**PBXIP1 – PBX homeobox interacting protein 1, Gallus gallus**

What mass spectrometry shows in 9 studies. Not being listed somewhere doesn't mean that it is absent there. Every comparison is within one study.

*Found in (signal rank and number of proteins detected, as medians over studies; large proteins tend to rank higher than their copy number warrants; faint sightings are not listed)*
DT40 cells: #2000 of 6100 (1 study)
embryonic fibroblasts: #1500 of 2300 (1 study)
midbrain: #2900 of 5800 (1 study)
chondrogenic micromass culture: #3000 of 5900 (1 study)
liver: #3100 of 5300 (1 study)
bursa of Fabricius (Gallus gallus with Reticuloendotheliosis virus): #3200 of 5600 (1 study)

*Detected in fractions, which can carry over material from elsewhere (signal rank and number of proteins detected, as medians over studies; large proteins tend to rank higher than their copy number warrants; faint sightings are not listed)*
pectoralis major muscle, sarcoplasmic reticulum: #180 of 1700 (1 study)

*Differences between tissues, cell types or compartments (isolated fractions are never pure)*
migrasomes (collagen) vs cell body, in Gallus gallus embryo cells: 3-fold higher (n=3)
migrasomes (trypsin) vs cell body, in Gallus gallus embryo cells: 2.3-fold higher (n=2)

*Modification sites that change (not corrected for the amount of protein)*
T153 phosphorylation (A0A1D5P2Y6): diapause (cold storage at 16 °C for about a week) vs fresh, in chicken embryos (blastoderm): 1.3-fold higher (n=3)